Title: Mus musculus Slc9a7 Sodium/hydrogen exchanger 7

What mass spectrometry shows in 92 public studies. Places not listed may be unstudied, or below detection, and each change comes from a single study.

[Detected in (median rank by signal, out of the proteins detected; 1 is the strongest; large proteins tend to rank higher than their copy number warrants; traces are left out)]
dentate gyrus — #1600 of 3800 (2 studies, 1500 to 1800)
alveolar macrophages — #2000 of 4000 (1 study)
cultured hippocampal neurons — #2200 of 4400 (1 study)
thalamus — #3100 of 8800 (1 study)
brainstem — #2400 of 5000 (2 studies, 1900 to 2800)
GT1-7 cells — #2100 of 3700 (1 study)
hypothalamus — #2800 of 6300 (5 studies, 1700 to 3100)
prefrontal cortex — #2600 of 5100 (3 studies, 2300 to 3200)
striatum — #2900 of 6500 (5 studies, 2500 to 4300)
corpus callosum — #2400 of 4500 (1 study)
B cells — #2900 of 6000 (3 studies, 2400 to 3800)
retina — #3200 of 7300 (3 studies, 3000 to 4100)
hippocampal neurons — #3300 of 7300 (2 studies, 3100 to 3600)
brain — #3300 of 6900 (17 studies, middle half 2600 to 3800)
spinal cord stem cell cultures — #3500 of 7700 (1 study)
hippocampus — #3100 of 5700 (12 studies, middle half 2800 to 4200)
pancreatic islets — #3600 of 7200 (4 studies, 3200 to 4700)
spleen B cells — #3300 of 5900 (2 studies, 3300 to 3400)
neural retina — #3300 of 5300 (1 study)
cerebral cortex — #3600 of 6500 (6 studies, 2100 to 4500)
cerebellum — #3700 of 6600 (5 studies, 1900 to 4100)
marginal zone B cells — #3200 of 4900 (1 study)
splenic marginal zone B cells — #3200 of 4900 (1 study)
spinal cord macrophages — #4400 of 8400 (1 study)
cortex — #3900 of 6700 (1 study)
primary neurons — #4700 of 9200 (1 study)
activated B cells — #4400 of 7800 (2 studies, 3900 to 4900)
MIN6 cells — #4800 of 8300 (1 study)
cortical neurons — #4700 of 7700 (2 studies, 3900 to 5400)
bone marrow-derived macrophages — #4800 of 8000 (2 studies, 4500 to 5000)
ovary — #4800 of 7900 (1 study)
microglia — #5000 of 8500 (2 studies, 3400 to 6700)
spleen — #5300 of 8200 (2 studies, 5100 to 5600)

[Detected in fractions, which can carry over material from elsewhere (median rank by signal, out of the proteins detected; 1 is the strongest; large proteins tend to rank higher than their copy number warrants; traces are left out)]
striatum, synaptosomes — #2200 of 7800 (1 study)

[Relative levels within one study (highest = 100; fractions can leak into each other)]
brain 100, kidney 19, liver 17
dorsal spinal cord 100, dorsal root ganglion 22

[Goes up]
Compound 27 Elovl1 inhibitor (7 days) vs vehicle — membrane fraction of bone marrow cells from INR leukemic mice co-cultured with bone marrow endothelial cells — 2.3× (n=3)
CCl4 vs olive oil control — liver of male C57BL/6 mice — 1.5× (n=3)
IL-4 vs untreated — cultured primary mouse mast cells — quantified only in IL-4 (n=4)
IL-4 and IL-33 vs untreated — cultured primary mouse mast cells — quantified only in IL-4 + IL-33 (n=4)
IgE, IL-4 and IL-33 vs untreated — cultured primary mouse mast cells — quantified only in IgE + IL-4 + IL-33 (n=4)
14-week-old vs 4-week-old females — sciatic nerve of C57BL/6J mice — 1.8× (n=3)
4 weeks vs 1 week of age — spleen of C57BL/6J mice — quantified only in 4 weeks (n=10)

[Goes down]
activated vs naive — primary B cells from mouse lymph nodes — 1.8× (n=3)
anti-IgM (40 h) vs naive — B cells purified from lymph nodes of adult C57BL/6 mice — 1.7× (n=3)
anti-IgM + anti-CD40 (40 h) vs naive — B cells purified from lymph nodes of adult C57BL/6 mice — 2.2× (n=3)
anti-IgM + anti-CD40 + IL-4 (40 h) vs naive — B cells purified from lymph nodes of adult C57BL/6 mice — 2.1× (n=3)
anti-IgM + IL-4 (40 h) vs naive — B cells purified from lymph nodes of adult C57BL/6 mice — 1.8× (n=3)
LPS (24 h) vs untreated, in wild type cells — immortalized adult-derived mouse microglial (IMG) cells — 2.2× (n=3)
beta-cell Vps41 knockout vs floxed control — pancreatic islets of female mice — 1.8× (n=3)

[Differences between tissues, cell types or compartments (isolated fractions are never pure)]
cerebellum vs hippocampus, males — Mus musculus synaptic membranes — 1.6× lower (n=4)
dorsal spinal cord vs dorsal root ganglia — Mus musculus — 4.5× higher (n=6)
kidney vs brain — Mus musculus — 5.4× lower (n=2)
liver vs brain — Mus musculus — 5.9× lower (n=2)

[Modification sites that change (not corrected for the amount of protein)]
S574 phosphorylation (Q8BLV3): pilocarpine-induced status epilepticus vs mock treatment, both 4 h after, diazepam given to both — hippocampus of adult male C57BL/6N mice — 1.4× higher (n=4)
S694 phosphorylation (Q8BLV3): pilocarpine-induced status epilepticus vs mock treatment, both 4 h after, diazepam given to both — hippocampus of adult male C57BL/6N mice — 1.3× higher (n=4)
S694 phosphorylation (Q8BLV3): norepinephrine (30 min) vs untreated — isolated pancreatic islets of mice — 1.7× lower (n=3)
T692 phosphorylation (Q8BLV3): norepinephrine (30 min) vs untreated — isolated pancreatic islets of mice — 1.8× lower (n=3)